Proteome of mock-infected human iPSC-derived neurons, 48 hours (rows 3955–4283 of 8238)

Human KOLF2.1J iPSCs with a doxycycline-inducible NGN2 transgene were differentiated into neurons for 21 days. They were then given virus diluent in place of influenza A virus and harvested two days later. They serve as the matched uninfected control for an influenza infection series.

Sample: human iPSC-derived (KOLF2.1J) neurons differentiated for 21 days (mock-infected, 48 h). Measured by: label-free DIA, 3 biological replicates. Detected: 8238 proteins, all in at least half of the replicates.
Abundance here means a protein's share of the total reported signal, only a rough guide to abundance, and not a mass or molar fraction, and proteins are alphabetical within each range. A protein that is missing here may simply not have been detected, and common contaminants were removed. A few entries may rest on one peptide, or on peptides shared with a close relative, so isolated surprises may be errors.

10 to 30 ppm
• ABCC1, Multidrug resistance-associated protein 1
• ABHD5, 1-acylglycerol-3-phosphate O-acyltransferase ABHD5
• ACSF3, Malonate--CoA ligase ACSF3, mitochondrial
• ACVR1B, Activin receptor type-1B
• ADCY8, Adenylate cyclase type 8
• ADCY9, Adenylate cyclase type 9
• AGAP2, Arf-GAP with GTPase, ANK repeat and PH domain-containing protein 2
• AK5, Adenylate kinase isoenzyme 5
• ALKBH4, Alpha-ketoglutarate-dependent dioxygenase alkB homolog 4
• ALKBH5, RNA demethylase ALKBH5
• ANAPC1, Anaphase-promoting complex subunit 1
• ANKRD13B/ANKRD13D, Ankyrin repeat domain-containing protein 13B
• ANO8, Anoctamin-8
• ARHGAP17, Rho GTPase-activating protein 17
• ARHGAP18, Rho GTPase-activating protein 18
• ARHGAP33, Rho GTPase-activating protein 33
• ARHGAP5, Rho GTPase-activating protein 5
• ARL5A/ARL5B, ADP-ribosylation factor-like protein 5A
• ARL6IP4, ADP-ribosylation factor-like protein 6-interacting protein 4
• ASCC1, Activating signal cointegrator 1 complex subunit 1
• ASPH, Aspartyl/asparaginyl beta-hydroxylase
• ATG5, Autophagy protein 5
• ATP11C, Phospholipid-transporting ATPase IG
• ATP13A2, Polyamine-transporting ATPase 13A2
• ATRN, Attractin
• ATXN2, Ataxin-2
• BCAP29, B-cell receptor-associated protein 29
• BCCIP, BRCA2 and CDKN1A-interacting protein
• BDH2, Dehydrogenase/reductase SDR family member 6
• BICD1/BICD2, Protein bicaudal D homolog 1
• BIRC6, Dual E2 ubiquitin-conjugating enzyme/E3 ubiquitin-protein ligase BIRC6
• BLTP3A, Bridge-like lipid transfer protein family member 3A
• BNIP1, Vesicle transport protein SEC20
• BRAP, BRCA1-associated protein
• BRI3BP, BRI3-binding protein
• BTAF1, TATA-binding protein-associated factor 172
• C1orf198, Uncharacterized protein C1orf198
• CBLN1, Cerebellin-1
• CBR3, Carbonyl reductase [NADPH] 3
• CCDC134, Coiled-coil domain-containing protein 134
• CCM2, Cerebral cavernous malformations 2 protein
• CDC42BPA, Serine/threonine-protein kinase MRCK alpha
• CDK12, Cyclin-dependent kinase 12
• CDK5RAP3, CDK5 regulatory subunit-associated protein 3
• CEP170B, Centrosomal protein of 170 kDa protein B
• CHRNA4, Neuronal acetylcholine receptor subunit alpha-4
• CMTR1, Cap-specific mRNA (nucleoside-2'-O-)-methyltransferase 1
• CNOT11, CCR4-NOT transcription complex subunit 11
• COG3, Conserved oligomeric Golgi complex subunit 3
• COIL, Coilin
• COL6A1, Collagen alpha-1(VI) chain
• COQ5, 2-methoxy-6-polyprenyl-1,4-benzoquinol methylase, mitochondrial
• COX17, Cytochrome c oxidase copper chaperone
• CPEB2, Cytoplasmic polyadenylation element-binding protein 2
• CPNE7, Copine-7
• CPSF4, Cleavage and polyadenylation specificity factor subunit 4
• CREB1/ATF1, Cyclic AMP-responsive element-binding protein 1
• CTTNBP2, Cortactin-binding protein 2
• CUL7, Cullin-7
• DACT3, Dapper homolog 3
• DAGLB, Diacylglycerol lipase-beta
• DBR1, Lariat debranching enzyme
• DCK, Deoxycytidine kinase
• DCUN1D5, DCN1-like protein 5
• DDHD1, Phospholipase DDHD1
• DDX27, Probable ATP-dependent RNA helicase DDX27
• DDX47, Probable ATP-dependent RNA helicase DDX47
• DDX50, ATP-dependent RNA helicase DDX50
• DEGS1, Sphingolipid delta(4)-desaturase DES1
• DENND4B, DENN domain-containing protein 4B
• DERL2, Derlin-2
• DESI1, Desumoylating isopeptidase 1
• DGLUCY, D-glutamate cyclase, mitochondrial
• DHRS13, Dehydrogenase/reductase SDR family member 13
• DIDO1, Death-inducer obliterator 1
• DMAC2L, ATP synthase subunit s, mitochondrial
• DNAJB2, DnaJ homolog subfamily B member 2
• DNAJC5, DnaJ homolog subfamily C member 5
• DOP1B, Protein DOP1B
• DPP6, A-type potassium channel modulatory protein DPP6
• DPP9, Dipeptidyl peptidase 9
• DYRK1B, Dual specificity tyrosine-phosphorylation-regulated kinase 1B
• EBAG9, Receptor-binding cancer antigen expressed on SiSo cells
• EFNA3, Ephrin-A3
• EFNB2, Ephrin-B2
• EIF1AY, Eukaryotic translation initiation factor 1A, Y-chromosomal
• ELMO1, Engulfment and cell motility protein 1
• ELOVL4, Very long chain fatty acid elongase 4
• ELP2, Elongator complex protein 2
• ENGASE, Cytosolic endo-beta-N-acetylglucosaminidase
• ENSA, Alpha-endosulfine
• ERGIC2, Endoplasmic reticulum-Golgi intermediate compartment protein 2
• EXOSC5, Exosome complex component RRP46
• EXOSC9, Exosome complex component RRP45
• FAM114A2, Protein FAM114A2
• FAM120A, Constitutive coactivator of PPAR-gamma-like protein 1
• FAM20B, Glycosaminoglycan xylosylkinase
• FAM91A1, Protein FAM91A1
• FBXW9, F-box/WD repeat-containing protein 9
• FCHSD1, F-BAR and double SH3 domains protein 1
• FIG4, Polyphosphoinositide phosphatase
• FKBP10, Peptidyl-prolyl cis-trans isomerase FKBP10
• FKBP9, Peptidyl-prolyl cis-trans isomerase FKBP9
• FLYWCH1/FLYWCH2, FLYWCH-type zinc finger-containing protein 1
• FNDC3A, Fibronectin type-III domain-containing protein 3A
• FTH1, Ferritin heavy chain
• FTSJ3, pre-rRNA 2'-O-ribose RNA methyltransferase FTSJ3
• FUT8, Alpha-(1,6)-fucosyltransferase
• GAREM2, GRB2-associated and regulator of MAPK protein 2
• GFM2, Ribosome-releasing factor 2, mitochondrial
• GLIPR2, Golgi-associated plant pathogenesis-related protein 1
• GNB4, Guanine nucleotide-binding protein subunit beta-4
• GNPAT, Dihydroxyacetone phosphate acyltransferase
• GPR107, Protein GPR107
• GPRASP2, G-protein coupled receptor-associated sorting protein 2
• GRID1, Glutamate receptor ionotropic, delta-1
• GRIK2, Glutamate receptor ionotropic, kainate 2
• GSTK1, Glutathione S-transferase kappa 1
• GUF1, Translation factor GUF1, mitochondrial
• HDAC4, Histone deacetylase 4
• HERC2, E3 ubiquitin-protein ligase HERC2
• HIF1AN, Hypoxia-inducible factor 1-alpha inhibitor
• HMGN4, High mobility group nucleosome-binding domain-containing protein 4
• HOMER3, Homer protein homolog 3
• HOOK3, Protein Hook homolog 3
• HSP90AB3P, Putative heat shock protein HSP 90-beta-3
• IBA57, Iron-sulfur cluster assembly factor IBA57, mitochondrial
• ICA1/ICA1L, Islet cell autoantigen 1
• INTS3, Integrator complex subunit 3
• IPO11, Importin-11
• IPO8, Importin-8
• ITCH, E3 ubiquitin-protein ligase Itchy homolog
• KCTD21/KCTD1, BTB/POZ domain-containing protein KCTD21
• KCTD7, BTB/POZ domain-containing protein KCTD7
• KIAA1586, E3 SUMO-protein ligase KIAA1586
• KIT, Mast/stem cell growth factor receptor Kit
• LHPP, Phospholysine phosphohistidine inorganic pyrophosphate phosphatase
• LIMA1, LIM domain and actin-binding protein 1
• LIMK2, LIM domain kinase 2
• LMNA, Prelamin-A/C
• LRFN3, Leucine-rich repeat and fibronectin type-III domain-containing protein 3
• LRRC8D, Volume-regulated anion channel subunit LRRC8D
• LSG1, Large subunit GTPase 1 homolog
• LTN1, E3 ubiquitin-protein ligase listerin
• LYPLAL1, Lysophospholipase-like protein 1
• LZTS1, Leucine zipper putative tumor suppressor 1
• MACO1, Macoilin
• MAK16, Protein MAK16 homolog
• MANBA, Beta-mannosidase
• MAP3K7, Mitogen-activated protein kinase kinase kinase 7
• MAPDA, N6-Methyl-AMP deaminase
• MAPK8IP1, C-Jun-amino-terminal kinase-interacting protein 1
• MARK4, MAP/microtubule affinity-regulating kinase 4
• MAZ, Myc-associated zinc finger protein
• MCAT, Malonyl-CoA-acyl carrier protein transacylase, mitochondrial
• MCF2L, Guanine nucleotide exchange factor DBS
• MDK, Midkine
• METTL26, Methyltransferase-like 26
• METTL5, rRNA N(6)-adenosine-methyltransferase METTL5
• MFAP1, Microfibrillar-associated protein 1
• MICOS10, MICOS complex subunit MIC10
• MICU1, Calcium uptake protein 1, mitochondrial
• MICU3, Calcium uptake protein 3, mitochondrial
• MON1B, Vacuolar fusion protein MON1 homolog B
• MRPL43, Large ribosomal subunit protein mL43
• MRPL49, Large ribosomal subunit protein mL49
• MRTFA, Myocardin-related transcription factor A
• MSH3, DNA mismatch repair protein Msh3
• MSRB2, Methionine-R-sulfoxide reductase B2, mitochondrial
• MT-CYB, Cytochrome b
• MT-ND3, NADH-ubiquinone oxidoreductase chain 3
• MT-ND6, NADH-ubiquinone oxidoreductase chain 6
• MTMR3, Phosphatidylinositol-3,5-bisphosphate 3-phosphatase MTMR3
• MTRES1, Mitochondrial transcription rescue factor 1
• NACC1, Nucleus accumbens-associated protein 1
• NAV3, Neuron navigator 3
• NCAN, Neurocan core protein
• NDUFB11, NADH dehydrogenase [ubiquinone] 1 beta subcomplex subunit 11, mitochondrial
• NDUFV3, NADH dehydrogenase [ubiquinone] flavoprotein 3, mitochondrial
• NEFH, Neurofilament heavy polypeptide
• NFU1, NFU1 iron-sulfur cluster scaffold homolog, mitochondrial
• NIFK, MKI67 FHA domain-interacting nucleolar phosphoprotein
• NKX6-1, Homeobox protein Nkx-6.1
• NMD3, 60S ribosomal export protein NMD3
• NOP2, 28S rRNA (cytosine(4447)-C(5))-methyltransferase
• NPR2, Atrial natriuretic peptide receptor 2
• NR6A1, Nuclear receptor subfamily 6 group A member 1
• NSG1, Neuronal vesicle trafficking-associated protein 1
• NTF3, Neurotrophin-3
• NTRK3/NTRK2, NT-3 growth factor receptor
• NUP153, Nuclear pore complex protein Nup153
• NUP58, Nucleoporin p58/p45
• OSBPL10, Oxysterol-binding protein-related protein 10
• OTUD6B, Deubiquitinase OTUD6B
• PALS2, Protein PALS2
• PANK3/PANK2, Pantothenate kinase 3
• PBLD, Phenazine biosynthesis-like domain-containing protein
• PBX2/PBX3/PBX1, Pre-B-cell leukemia transcription factor 2
• PCDH7, Protocadherin-7
• PCID2, PCI domain-containing protein 2
• PDCD11, Protein RRP5 homolog
• PDK3, [Pyruvate dehydrogenase (acetyl-transferring)] kinase isozyme 3, mitochondrial
• PDZD8, PDZ domain-containing protein 8
• PEF1, Peflin
• PEG10, Retrotransposon-derived protein PEG10
• PFDN5, Prefoldin subunit 5
• PGS1, CDP-diacylglycerol--glycerol-3-phosphate 3-phosphatidyltransferase, mitochondrial
• PHACTR1, Phosphatase and actin regulator 1
• PHC2, Polyhomeotic-like protein 2
• PHIP/BRWD1, PH-interacting protein
• PHKB, Phosphorylase b kinase regulatory subunit beta
• PIK3CD, Phosphatidylinositol 4,5-bisphosphate 3-kinase catalytic subunit delta isoform
• PNKP, Bifunctional polynucleotide phosphatase/kinase
• POLR2I, DNA-directed RNA polymerase II subunit RPB9
• POLR2L, DNA-directed RNA polymerases I, II, and III subunit RPABC5
• PON1, Serum paraoxonase/arylesterase 1
• POP1, Ribonucleases P/MRP protein subunit POP1
• PPP1R3D, Protein phosphatase 1 regulatory subunit 3D
• PRPF39, Pre-mRNA-processing factor 39
• PRR3, Proline-rich protein 3
• PRSS12, Neurotrypsin
• PSME1, Proteasome activator complex subunit 1
• PTGR2, Prostaglandin reductase 2
• PTP4A3, Protein tyrosine phosphatase type IVA 3
• PTPRT, Receptor-type tyrosine-protein phosphatase T
• PTRHD1, Putative peptidyl-tRNA hydrolase PTRHD1
• PYCR3, Pyrroline-5-carboxylate reductase 3
• RAB15, Ras-related protein Rab-15
• RABEPK, Rab9 effector protein with kelch motifs
• RAD21, Double-strand-break repair protein rad21 homolog
• RALGPS2, Ras-specific guanine nucleotide-releasing factor RalGPS2
• RANBP9, Ran-binding protein 9
• RASAL2, Ras GTPase-activating protein nGAP
• RBFA, Putative ribosome-binding factor A, mitochondrial
• RBKS, Ribokinase
• RBM22, Pre-mRNA-splicing factor RBM22
• RBMS1, RNA-binding motif, single-stranded-interacting protein 1
• RBX1, E3 ubiquitin-protein ligase RBX1
• RCAN1, Calcipressin-1
• RGL2, Ral guanine nucleotide dissociation stimulator-like 2
• RGS7, Regulator of G-protein signaling 7
• RNF114, E3 ubiquitin-protein ligase RNF114
• RPAP1, RNA polymerase II-associated protein 1
• RPL7L1, Ribosomal protein uL30-like
• RSF1, Remodeling and spacing factor 1
• RTF1, RNA polymerase-associated protein RTF1 homolog
• SAA4, Serum amyloid A-4 protein
• SARDH, Sarcosine dehydrogenase, mitochondrial
• SCAP, Sterol regulatory element-binding protein cleavage-activating protein
• SCN1A, Sodium channel protein type 1 subunit alpha
• SDHD, Succinate dehydrogenase [ubiquinone] cytochrome b small subunit, mitochondrial
• SDSL, Serine dehydratase-like
• SELENBP1, Methanethiol oxidase
• SELENOF, Selenoprotein F
• SEPTIN4, Septin-4
• SEZ6L, Seizure 6-like protein
• SHC4/SHC1, SHC-transforming protein 4
• SIN3A, Paired amphipathic helix protein Sin3a
• SLC12A9, Solute carrier family 12 member 9
• SLC22A23, Solute carrier family 22 member 23
• SLC25A15, Mitochondrial ornithine transporter 1
• SLC41A3, Solute carrier family 41 member 3
• SLC66A2, Solute carrier family 66 member 2
• SLC7A14, Solute carrier family 7 member 14
• SLIT2, Slit homolog 2 protein
• SMARCA1, SWI/SNF-related matrix-associated actin-dependent regulator of chromatin subfamily A member 1
• SMARCC1, SWI/SNF complex subunit SMARCC1
• SMG1, Serine/threonine-protein kinase SMG1
• SMURF1, E3 ubiquitin-protein ligase SMURF1
• SNPH, Syntaphilin
• SNTB2, Beta-2-syntrophin
• SNX11, Sorting nexin-11
• SNX5, Sorting nexin-5
• SPAG7, Sperm-associated antigen 7
• SPHK2, Sphingosine kinase 2
• SPRY4, Protein sprouty homolog 4
• SSH2, Protein phosphatase Slingshot homolog 2
• STIM1, Stromal interaction molecule 1
• STX16, Syntaxin-16
• STXBP3, Syntaxin-binding protein 3
• SUPT6H, Transcription elongation factor SPT6
• SYNJ2BP, Synaptojanin-2-binding protein
• TAX1BP3, Tax1-binding protein 3
• TBC1D5, TBC1 domain family member 5
• TBK1, Serine/threonine-protein kinase TBK1
• TBL3, Transducin beta-like protein 3
• TCEAL5/TCEAL3, Transcription elongation factor A protein-like 5
• TGFBR1, TGF-beta receptor type-1
• THOC6, THO complex subunit 6
• TIMM29, Mitochondrial import inner membrane translocase subunit Tim29
• TLE5, TLE family member 5
• TMCC1, Transmembrane and coiled-coil domains protein 1
• TMED1, Transmembrane emp24 domain-containing protein 1
• TMEM120A, Transmembrane protein 120A
• TMEM121B, Transmembrane protein 121B
• TMEM169, Transmembrane protein 169
• TMEM177, Transmembrane protein 177
• TMEM256, Transmembrane protein 256
• TMTC3, Protein O-mannosyl-transferase TMTC3
• TP53RK, EKC/KEOPS complex subunit TP53RK
• TRAF3, TNF receptor-associated factor 3
• TRIM21, E3 ubiquitin-protein ligase TRIM21
• TRIM67/TRIM9, Tripartite motif-containing protein 67
• TRIP12, E3 ubiquitin-protein ligase TRIP12
• TRMT1, tRNA (guanine(26)-N(2))-dimethyltransferase
• TRMT5, tRNA (guanine(37)-N(1))-methyltransferase
• TSPAN14, Tetraspanin-14
• TST, Thiosulfate sulfurtransferase
• UBL5, Ubiquitin-like protein 5
• UBR3, E3 ubiquitin-protein ligase UBR3
• UBTD2, Ubiquitin domain-containing protein 2
• UCK1/UCK2, Uridine-cytidine kinase 1
• UQCRB, Cytochrome b-c1 complex subunit 7
• USP35, Ubiquitin carboxyl-terminal hydrolase 35
• USP48, Ubiquitin carboxyl-terminal hydrolase 48
• VIRMA, Protein virilizer homolog
• VMA12, Vacuolar ATPase assembly protein VMA12
• VTI1B, Vesicle transport through interaction with t-SNAREs homolog 1B
• WDR33, pre-mRNA 3' end processing protein WDR33
• WDR45B, WD repeat domain phosphoinositide-interacting protein 3
• WDR54, WD repeat-containing protein 54
• WDR91, WD repeat-containing protein 91
• WDSUB1, WD repeat, SAM and U-box domain-containing protein 1
• WRNIP1, ATPase WRNIP1
• WWP1/WWP2, NEDD4-like E3 ubiquitin-protein ligase WWP1
• XRN1, 5'-3' exoribonuclease 1
• ZC3HC1, Zinc finger C3HC-type protein 1
• ZNF532, Zinc finger protein 532
• ZNF598, E3 ubiquitin-protein ligase ZNF598